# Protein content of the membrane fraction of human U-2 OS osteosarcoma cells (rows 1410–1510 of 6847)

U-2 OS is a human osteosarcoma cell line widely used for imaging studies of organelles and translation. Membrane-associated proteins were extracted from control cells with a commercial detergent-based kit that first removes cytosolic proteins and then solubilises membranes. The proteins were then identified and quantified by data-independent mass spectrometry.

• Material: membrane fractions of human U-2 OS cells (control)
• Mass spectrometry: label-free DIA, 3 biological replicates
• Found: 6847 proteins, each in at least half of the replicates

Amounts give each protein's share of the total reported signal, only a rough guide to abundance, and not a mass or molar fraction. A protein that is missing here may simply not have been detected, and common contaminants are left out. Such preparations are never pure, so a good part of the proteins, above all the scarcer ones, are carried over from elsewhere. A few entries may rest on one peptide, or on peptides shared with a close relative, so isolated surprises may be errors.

{"Rank": 1410, "Gene name": "TMEM41A", "Accession": "Q96HV5", "Name": "Transmembrane protein 41A", "Share (ppm)": 110, "Detected in": "3/3", "Annotated in": "membrane"}
{"Rank": 1411, "Gene name": "PTPRA", "Accession": "P18433", "Name": "Receptor-type tyrosine-protein phosphatase alpha", "Share (ppm)": 110, "Detected in": "3/3", "Annotated in": "cell membrane and cell junction"}
{"Rank": 1412, "Gene name": "DDT", "Accession": "P30046", "Name": "D-dopachrome decarboxylase", "Share (ppm)": 110, "Detected in": "3/3", "Annotated in": "cytoplasm"}
{"Rank": 1413, "Gene name": "AKR1A1", "Accession": "P14550", "Name": "Aldo-keto reductase family 1 member A1", "Share (ppm)": 110, "Detected in": "3/3", "Annotated in": "cytoplasm and cytosol"}
{"Rank": 1414, "Gene name": "PIGK", "Accession": "Q92643", "Name": "GPI-anchor transamidase", "Share (ppm)": 110, "Detected in": "3/3", "Annotated in": "endoplasmic reticulum"}
{"Rank": 1415, "Gene name": "PTK7", "Accession": "Q13308", "Name": "Inactive tyrosine-protein kinase 7", "Share (ppm)": 110, "Detected in": "3/3", "Annotated in": "membrane and cell junction"}
{"Rank": 1416, "Gene name": "ADD1", "Accession": "P35611", "Name": "Alpha-adducin", "Share (ppm)": 110, "Detected in": "3/3", "Annotated in": "cytoplasm and cytoskeleton"}
{"Rank": 1417, "Gene name": "TSN", "Accession": "Q15631", "Name": "Translin", "Share (ppm)": 110, "Detected in": "3/3", "Annotated in": "cytoplasm and nucleus"}
{"Rank": 1418, "Gene name": "RAB43", "Accession": "Q86YS6", "Name": "Ras-related protein Rab-43", "Share (ppm)": 110, "Detected in": "3/3", "Annotated in": "cytoplasmic vesicle and phagosome"}
{"Rank": 1419, "Gene name": "RALA", "Accession": "P11233", "Name": "Ras-related protein Ral-A", "Share (ppm)": 110, "Detected in": "3/3", "Annotated in": "cell membrane and cleavage furrow"}
{"Rank": 1420, "Gene name": "RFC1", "Accession": "P35251", "Name": "Replication factor C subunit 1", "Share (ppm)": 110, "Detected in": "3/3", "Annotated in": "nucleus"}
{"Rank": 1421, "Gene name": "PPP4C", "Accession": "P60510", "Name": "Serine/threonine-protein phosphatase 4 catalytic subunit", "Share (ppm)": 110, "Detected in": "3/3", "Annotated in": "cytoplasm and nucleus"}
{"Rank": 1422, "Gene name": "EHD1", "Accession": "Q9H4M9", "Name": "EH domain-containing protein 1", "Share (ppm)": 110, "Detected in": "3/3", "Annotated in": "recycling endosome membrane and early endosome membrane"}
{"Rank": 1423, "Gene name": "DDX6", "Accession": "P26196", "Name": "Probable ATP-dependent RNA helicase DDX6", "Share (ppm)": 110, "Detected in": "3/3", "Annotated in": "cytoplasm and p-body"}
{"Rank": 1424, "Gene name": "TRRAP", "Accession": "Q9Y4A5", "Name": "Transformation/transcription domain-associated protein", "Share (ppm)": 110, "Detected in": "3/3", "Annotated in": "nucleus"}
{"Rank": 1425, "Gene name": "NUDT19", "Accession": "A8MXV4", "Name": "Acyl-coenzyme A diphosphatase NUDT19", "Share (ppm)": 110, "Detected in": "3/3", "Annotated in": "peroxisome"}
{"Rank": 1426, "Gene name": "SLC25A10", "Accession": "Q9UBX3", "Name": "Mitochondrial dicarboxylate carrier", "Share (ppm)": 110, "Detected in": "3/3", "Annotated in": "mitochondrion"}
{"Rank": 1427, "Gene name": "MVP", "Accession": "Q14764", "Name": "Major vault protein", "Share (ppm)": 110, "Detected in": "3/3", "Annotated in": "cytoplasm and nucleus"}
{"Rank": 1428, "Gene name": "MPP2", "Accession": "Q14168", "Name": "MAGUK p55 subfamily member 2", "Share (ppm)": 110, "Detected in": "3/3", "Annotated in": "cytoplasm and cytoskeleton"}
{"Rank": 1429, "Gene name": "EPN3", "Accession": "Q9H201", "Name": "Epsin-3", "Share (ppm)": 110, "Detected in": "2/3", "Annotated in": "cytoplasm and perinuclear region"}
{"Rank": 1430, "Gene name": "RBM17", "Accession": "Q96I25", "Name": "Splicing factor 45", "Share (ppm)": 110, "Detected in": "3/3", "Annotated in": "nucleus"}
{"Rank": 1431, "Gene name": "TMEM126A", "Accession": "Q9H061", "Name": "Transmembrane protein 126A", "Share (ppm)": 110, "Detected in": "3/3", "Annotated in": "mitochondrion"}
{"Rank": 1432, "Gene name": "DNMT1", "Accession": "P26358", "Name": "DNA (cytosine-5)-methyltransferase 1", "Share (ppm)": 110, "Detected in": "3/3", "Annotated in": "nucleus"}
{"Rank": 1433, "Gene name": "CYCS", "Accession": "P99999", "Name": "Cytochrome c", "Share (ppm)": 110, "Detected in": "3/3", "Annotated in": "mitochondrion"}
{"Rank": 1434, "Gene name": "RMDN1", "Accession": "Q96DB5", "Name": "Regulator of microtubule dynamics protein 1", "Share (ppm)": 110, "Detected in": "3/3", "Annotated in": "cytoplasm and cytoskeleton"}
{"Rank": 1435, "Gene name": "LYAR", "Accession": "Q9NX58", "Name": "Cell growth-regulating nucleolar protein", "Share (ppm)": 110, "Detected in": "3/3", "Annotated in": "nucleus and nucleolus"}
{"Rank": 1436, "Gene name": "OR4C3", "Accession": "Q8NH37", "Name": "Olfactory receptor 4C3", "Share (ppm)": 110, "Detected in": "2/3", "Annotated in": "cell membrane"}
{"Rank": 1437, "Gene name": "ADAR", "Accession": "P55265", "Name": "Double-stranded RNA-specific adenosine deaminase", "Share (ppm)": 110, "Detected in": "3/3", "Annotated in": "cytoplasm and nucleus"}
{"Rank": 1438, "Gene name": "MRPL18", "Accession": "Q9H0U6", "Name": "Large ribosomal subunit protein uL18m", "Share (ppm)": 110, "Detected in": "3/3", "Annotated in": "mitochondrion"}
{"Rank": 1439, "Gene name": "PPA2", "Accession": "Q9H2U2", "Name": "Inorganic pyrophosphatase 2, mitochondrial", "Share (ppm)": 110, "Detected in": "3/3", "Annotated in": "mitochondrion"}
{"Rank": 1440, "Gene name": "CAMK2D", "Accession": "Q13557", "Name": "Calcium/calmodulin-dependent protein kinase type II subunit delta", "Share (ppm)": 110, "Detected in": "3/3", "Annotated in": "cell membrane and sarcolemma"}
{"Rank": 1441, "Gene name": "DDX49", "Accession": "Q9Y6V7", "Name": "Probable ATP-dependent RNA helicase DDX49", "Share (ppm)": 110, "Detected in": "3/3", "Annotated in": "nucleus and nucleolus"}
{"Rank": 1442, "Gene name": "PDCD6", "Accession": "O75340", "Name": "Programmed cell death protein 6", "Share (ppm)": 110, "Detected in": "3/3", "Annotated in": "endoplasmic reticulum and cytoplasmic vesicle"}
{"Rank": 1443, "Gene name": "RAB27A", "Accession": "P51159", "Name": "Ras-related protein Rab-27A", "Share (ppm)": 110, "Detected in": "3/3", "Annotated in": "membrane and melanosome"}
{"Rank": 1444, "Gene name": "ALDH5A1", "Accession": "P51649", "Name": "Succinate-semialdehyde dehydrogenase, mitochondrial", "Share (ppm)": 110, "Detected in": "3/3", "Annotated in": "mitochondrion"}
{"Rank": 1445, "Gene name": "SSBP1", "Accession": "Q04837", "Name": "Single-stranded DNA-binding protein, mitochondrial", "Share (ppm)": 110, "Detected in": "3/3", "Annotated in": "mitochondrion"}
{"Rank": 1446, "Gene name": "ETF1", "Accession": "P62495", "Name": "Eukaryotic peptide chain release factor subunit 1", "Share (ppm)": 110, "Detected in": "3/3", "Annotated in": "cytoplasm"}
{"Rank": 1447, "Gene name": "MRPL33", "Accession": "O75394", "Name": "Large ribosomal subunit protein bL33m", "Share (ppm)": 110, "Detected in": "3/3", "Annotated in": "mitochondrion"}
{"Rank": 1448, "Gene name": "PPP1CC", "Accession": "P36873", "Name": "Serine/threonine-protein phosphatase PP1-gamma catalytic subunit", "Share (ppm)": 110, "Detected in": "3/3", "Annotated in": "cytoplasm and nucleus"}
{"Rank": 1449, "Gene name": "RBBP4", "Accession": "Q09028", "Name": "Histone-binding protein RBBP4", "Share (ppm)": 110, "Detected in": "3/3", "Annotated in": "nucleus and chromosome"}
{"Rank": 1450, "Gene name": "PCYOX1L", "Accession": "Q8NBM8", "Name": "Prenylcysteine oxidase 1-like", "Share (ppm)": 110, "Detected in": "3/3", "Annotated in": "secreted"}
{"Rank": 1451, "Gene name": "MACF1", "Accession": "Q9UPN3", "Name": "Microtubule-actin cross-linking factor 1, isoforms 1/2/3/4/5", "Share (ppm)": 110, "Detected in": "3/3", "Annotated in": "cytoplasm and cytoskeleton"}
{"Rank": 1452, "Gene name": "MRPS24", "Accession": "Q96EL2", "Name": "Small ribosomal subunit protein uS3m", "Share (ppm)": 110, "Detected in": "3/3", "Annotated in": "mitochondrion"}
{"Rank": 1453, "Gene name": "NDUFA6", "Accession": "P56556", "Name": "NADH dehydrogenase [ubiquinone] 1 alpha subcomplex subunit 6", "Share (ppm)": 110, "Detected in": "3/3", "Annotated in": "mitochondrion"}
{"Rank": 1454, "Gene name": "MMAB", "Accession": "Q96EY8", "Name": "Corrinoid adenosyltransferase MMAB", "Share (ppm)": 100, "Detected in": "3/3", "Annotated in": "mitochondrion"}
{"Rank": 1455, "Gene name": "MRPS10", "Accession": "P82664", "Name": "Small ribosomal subunit protein uS10m", "Share (ppm)": 100, "Detected in": "3/3", "Annotated in": "mitochondrion"}
{"Rank": 1456, "Gene name": "PRKACA", "Accession": "P17612", "Name": "cAMP-dependent protein kinase catalytic subunit alpha", "Share (ppm)": 100, "Detected in": "3/3", "Annotated in": "cytoplasm and cell membrane"}
{"Rank": 1457, "Gene name": "DHCR7", "Accession": "Q9UBM7", "Name": "7-dehydrocholesterol reductase", "Share (ppm)": 100, "Detected in": "3/3", "Annotated in": "endoplasmic reticulum"}
{"Rank": 1458, "Gene name": "LMF2", "Accession": "Q9BU23", "Name": "Lipase maturation factor 2", "Share (ppm)": 100, "Detected in": "3/3", "Annotated in": "endoplasmic reticulum"}
{"Rank": 1459, "Gene name": "MRPL55", "Accession": "Q7Z7F7", "Name": "Large ribosomal subunit protein mL55", "Share (ppm)": 100, "Detected in": "3/3", "Annotated in": "mitochondrion"}
{"Rank": 1460, "Gene name": "SUGP2", "Accession": "Q8IX01", "Name": "SURP and G-patch domain-containing protein 2", "Share (ppm)": 100, "Detected in": "3/3", "Annotated in": "nucleus"}
{"Rank": 1461, "Gene name": "LAS1L", "Accession": "Q9Y4W2", "Name": "Ribosomal biogenesis protein LAS1L", "Share (ppm)": 100, "Detected in": "3/3", "Annotated in": "nucleus and nucleolus"}
{"Rank": 1462, "Gene name": "NIP7", "Accession": "Q9Y221", "Name": "60S ribosome subunit biogenesis protein NIP7 homolog", "Share (ppm)": 100, "Detected in": "3/3", "Annotated in": "nucleus and nucleolus"}
{"Rank": 1463, "Gene name": "TRIP11", "Accession": "Q15643", "Name": "Thyroid receptor-interacting protein 11", "Share (ppm)": 100, "Detected in": "3/3", "Annotated in": "Golgi and cytoplasm"}
{"Rank": 1464, "Gene name": "CMSS1", "Accession": "Q9BQ75", "Name": "Protein CMSS1", "Share (ppm)": 100, "Detected in": "3/3", "Annotated in": ""}
{"Rank": 1465, "Gene name": "ATP5ME", "Accession": "P56385", "Name": "ATP synthase F(0) complex subunit e, mitochondrial", "Share (ppm)": 100, "Detected in": "3/3", "Annotated in": "mitochondrion"}
{"Rank": 1466, "Gene name": "PIGU", "Accession": "Q9H490", "Name": "GPI-anchor transamidase component PIGU", "Share (ppm)": 100, "Detected in": "3/3", "Annotated in": "endoplasmic reticulum"}
{"Rank": 1467, "Gene name": "LRFN5", "Accession": "Q96NI6", "Name": "Leucine-rich repeat and fibronectin type-III domain-containing protein 5", "Share (ppm)": 100, "Detected in": "2/3", "Annotated in": "membrane"}
{"Rank": 1468, "Gene name": "MFGE8", "Accession": "Q08431", "Name": "Lactadherin", "Share (ppm)": 100, "Detected in": "3/3", "Annotated in": "membrane and secreted"}
{"Rank": 1469, "Gene name": "CLPTM1L", "Accession": "Q96KA5", "Name": "Lipid scramblase CLPTM1L", "Share (ppm)": 100, "Detected in": "3/3", "Annotated in": "endoplasmic reticulum"}
{"Rank": 1470, "Gene name": "CDK5RAP3", "Accession": "Q96JB5", "Name": "CDK5 regulatory subunit-associated protein 3", "Share (ppm)": 100, "Detected in": "3/3", "Annotated in": "endoplasmic reticulum and cytoplasm"}
{"Rank": 1471, "Gene name": "SART1", "Accession": "O43290", "Name": "U4/U6.U5 tri-snRNP-associated protein 1", "Share (ppm)": 100, "Detected in": "3/3", "Annotated in": "nucleus"}
{"Rank": 1472, "Gene name": "CPA2", "Accession": "P48052", "Name": "Carboxypeptidase A2", "Share (ppm)": 100, "Detected in": "3/3", "Annotated in": "secreted"}
{"Rank": 1473, "Gene name": "CSDE1", "Accession": "O75534", "Name": "Cold shock domain-containing protein E1", "Share (ppm)": 100, "Detected in": "3/3", "Annotated in": "cytoplasm and stress granule"}
{"Rank": 1474, "Gene name": "CDV3", "Accession": "Q9UKY7", "Name": "Protein CDV3 homolog", "Share (ppm)": 100, "Detected in": "3/3", "Annotated in": "cytoplasm"}
{"Rank": 1475, "Gene name": "MRPL50", "Accession": "Q8N5N7", "Name": "Large ribosomal subunit protein mL50", "Share (ppm)": 100, "Detected in": "3/3", "Annotated in": "mitochondrion"}
{"Rank": 1476, "Gene name": "RPL35", "Accession": "P42766", "Name": "Large ribosomal subunit protein uL29", "Share (ppm)": 100, "Detected in": "3/3", "Annotated in": "cytoplasm"}
{"Rank": 1477, "Gene name": "PGAM5", "Accession": "Q96HS1", "Name": "Serine/threonine-protein phosphatase PGAM5, mitochondrial", "Share (ppm)": 100, "Detected in": "3/3", "Annotated in": "mitochondrion"}
{"Rank": 1478, "Gene name": "H3-4", "Accession": "Q16695", "Name": "Histone H3.1t", "Share (ppm)": 100, "Detected in": "3/3", "Annotated in": "nucleus and chromosome"}
{"Rank": 1479, "Gene name": "MYOF", "Accession": "Q9NZM1", "Name": "Myoferlin", "Share (ppm)": 100, "Detected in": "3/3", "Annotated in": "cell membrane and nucleus"}
{"Rank": 1480, "Gene name": "TPD52", "Accession": "P55327", "Name": "Tumor protein D52", "Share (ppm)": 100, "Detected in": "3/3", "Annotated in": ""}
{"Rank": 1481, "Gene name": "LRRC1", "Accession": "Q9BTT6", "Name": "Leucine-rich repeat-containing protein 1", "Share (ppm)": 100, "Detected in": "3/3", "Annotated in": "cytoplasm and membrane"}
{"Rank": 1482, "Gene name": "SFXN3", "Accession": "Q9BWM7", "Name": "Sideroflexin-3", "Share (ppm)": 100, "Detected in": "3/3", "Annotated in": "mitochondrion"}
{"Rank": 1483, "Gene name": "PPIH", "Accession": "O43447", "Name": "Peptidyl-prolyl cis-trans isomerase H", "Share (ppm)": 100, "Detected in": "3/3", "Annotated in": "nucleus and cytoplasm"}
{"Rank": 1484, "Gene name": "COL1A1", "Accession": "P02452", "Name": "Collagen alpha-1(I) chain", "Share (ppm)": 100, "Detected in": "3/3", "Annotated in": "secreted and extracellular space"}
{"Rank": 1485, "Gene name": "FARSB", "Accession": "Q9NSD9", "Name": "Phenylalanine--tRNA ligase beta subunit", "Share (ppm)": 100, "Detected in": "3/3", "Annotated in": "cytoplasm"}
{"Rank": 1486, "Gene name": "XPO5", "Accession": "Q9HAV4", "Name": "Exportin-5", "Share (ppm)": 100, "Detected in": "3/3", "Annotated in": "nucleus and cytoplasm"}
{"Rank": 1487, "Gene name": "JUP", "Accession": "P14923", "Name": "Junction plakoglobin", "Share (ppm)": 100, "Detected in": "3/3", "Annotated in": "cell junction and adherens junction"}
{"Rank": 1488, "Gene name": "USP39", "Accession": "Q53GS9", "Name": "Ubiquitin carboxyl-terminal hydrolase 39", "Share (ppm)": 100, "Detected in": "3/3", "Annotated in": "nucleus"}
{"Rank": 1489, "Gene name": "SYNGR2", "Accession": "O43760", "Name": "Synaptogyrin-2", "Share (ppm)": 100, "Detected in": "3/3", "Annotated in": "cytoplasmic vesicle membrane and cytoplasmic vesicle"}
{"Rank": 1490, "Gene name": "MAPRE1", "Accession": "Q15691", "Name": "Microtubule-associated protein RP/EB family member 1", "Share (ppm)": 100, "Detected in": "3/3", "Annotated in": "cytoplasm and cytoskeleton"}
{"Rank": 1491, "Gene name": "PSMA6", "Accession": "P60900", "Name": "Proteasome subunit alpha type-6", "Share (ppm)": 100, "Detected in": "3/3", "Annotated in": "cytoplasm and nucleus"}
{"Rank": 1492, "Gene name": "CDC40", "Accession": "O60508", "Name": "Pre-mRNA-processing factor 17", "Share (ppm)": 100, "Detected in": "3/3", "Annotated in": "nucleus"}
{"Rank": 1493, "Gene name": "RP2", "Accession": "O75695", "Name": "Protein XRP2", "Share (ppm)": 100, "Detected in": "3/3", "Annotated in": "cell membrane and cell projection"}
{"Rank": 1494, "Gene name": "AGRN", "Accession": "O00468", "Name": "Agrin", "Share (ppm)": 100, "Detected in": "3/3", "Annotated in": "secreted and extracellular space"}
{"Rank": 1495, "Gene name": "PPOX", "Accession": "P50336", "Name": "Protoporphyrinogen oxidase", "Share (ppm)": 100, "Detected in": "3/3", "Annotated in": "mitochondrion"}
{"Rank": 1496, "Gene name": "PRAF2", "Accession": "O60831", "Name": "PRA1 family protein 2", "Share (ppm)": 100, "Detected in": "3/3", "Annotated in": "endosome membrane"}
{"Rank": 1497, "Gene name": "DDX27", "Accession": "Q96GQ7", "Name": "Probable ATP-dependent RNA helicase DDX27", "Share (ppm)": 100, "Detected in": "3/3", "Annotated in": "nucleus and nucleolus"}
{"Rank": 1498, "Gene name": "ERLIN1", "Accession": "O75477", "Name": "Erlin-1", "Share (ppm)": 100, "Detected in": "3/3", "Annotated in": "endoplasmic reticulum"}
{"Rank": 1499, "Gene name": "AIMP1", "Accession": "Q12904", "Name": "Aminoacyl tRNA synthase complex-interacting multifunctional protein 1", "Share (ppm)": 100, "Detected in": "3/3", "Annotated in": "nucleus and cytoplasm"}
{"Rank": 1500, "Gene name": "ATP5F1E/ATP5F1EP2", "Accession": "P56381", "Name": "ATP synthase F(1) complex subunit epsilon, mitochondrial", "Share (ppm)": 100, "Detected in": "3/3", "Annotated in": "mitochondrion"}
{"Rank": 1501, "Gene name": "H1-2", "Accession": "P16403", "Name": "Histone H1.2", "Share (ppm)": 100, "Detected in": "3/3", "Annotated in": "nucleus and chromosome"}
{"Rank": 1502, "Gene name": "SH3BGRL3", "Accession": "Q9H299", "Name": "SH3 domain-binding glutamic acid-rich-like protein 3", "Share (ppm)": 100, "Detected in": "3/3", "Annotated in": "cytoplasm and cytosol"}
{"Rank": 1503, "Gene name": "SUMO1", "Accession": "P63165", "Name": "Small ubiquitin-related modifier 1", "Share (ppm)": 100, "Detected in": "3/3", "Annotated in": "nucleus and cytoplasm"}
{"Rank": 1504, "Gene name": "GIPC1", "Accession": "O14908", "Name": "PDZ domain-containing protein GIPC1", "Share (ppm)": 100, "Detected in": "3/3", "Annotated in": "cytoplasm and membrane"}
{"Rank": 1505, "Gene name": "VTI1B", "Accession": "Q9UEU0", "Name": "Vesicle transport through interaction with t-SNAREs homolog 1B", "Share (ppm)": 100, "Detected in": "3/3", "Annotated in": "early endosome membrane and late endosome membrane"}
{"Rank": 1506, "Gene name": "MAPK1", "Accession": "P28482", "Name": "Mitogen-activated protein kinase 1", "Share (ppm)": 100, "Detected in": "3/3", "Annotated in": "cytoplasm and cytoskeleton"}
{"Rank": 1507, "Gene name": "CNOT1", "Accession": "A5YKK6", "Name": "CCR4-NOT transcription complex subunit 1", "Share (ppm)": 100, "Detected in": "3/3", "Annotated in": "cytoplasm and p-body"}
{"Rank": 1508, "Gene name": "ALDH3A2", "Accession": "P51648", "Name": "Aldehyde dehydrogenase family 3 member A2", "Share (ppm)": 100, "Detected in": "3/3", "Annotated in": "microsome membrane and endoplasmic reticulum"}
{"Rank": 1509, "Gene name": "FAF1", "Accession": "Q9UNN5", "Name": "FAS-associated factor 1", "Share (ppm)": 100, "Detected in": "3/3", "Annotated in": "nucleus"}
{"Rank": 1510, "Gene name": "CNPY3", "Accession": "Q9BT09", "Name": "Protein canopy homolog 3", "Share (ppm)": 100, "Detected in": "3/3", "Annotated in": "endoplasmic reticulum"}